## Coagulation factor X (F10), Bos taurus [P00743]

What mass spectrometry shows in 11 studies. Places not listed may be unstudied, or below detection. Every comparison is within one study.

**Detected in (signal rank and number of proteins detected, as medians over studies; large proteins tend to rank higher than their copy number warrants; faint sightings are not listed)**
- long bone; rank 27 of 90 (1 study)
- blood serum; rank 110 of 400 (1 study)
- blood plasma; rank 140 of 220 (2 studies, 120 to 160)
- vitreous humor; rank 500 of 1200 (1 study)
- cumulus cells; rank 930 of 2100 (1 study)
- kidney; rank 3400 of 5200 (1 study)

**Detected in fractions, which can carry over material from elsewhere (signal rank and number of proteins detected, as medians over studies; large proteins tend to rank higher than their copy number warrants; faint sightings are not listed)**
- fetal bovine serum, small extracellular vesicles; rank 84 of 800 (1 study)
- bone, hydroxylamine extract; rank 62 of 410 (1 study)
- bone, guanidine HCl extract; rank 81 of 620 (1 study)
- blood serum, filter-retained particles; rank 110 of 1100 (1 study)
- bone, hydroxylamine extract of residue; rank 61 of 290 (1 study)

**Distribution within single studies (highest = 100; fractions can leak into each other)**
- endometrium decellularized extracellular matrix 100, ovarian medulla decellularized extracellular matrix 75, ovarian cortex decellularized extracellular matrix 30, oviduct decellularized extracellular matrix 25

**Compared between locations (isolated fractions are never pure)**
- endometrium vs oviduct, in Bos taurus decellularized extracellular matrix: 3.8-fold higher (n=10)
- ovarian cortex vs ovarian medulla, in Bos taurus decellularized extracellular matrix: 2.1-fold lower (n=10)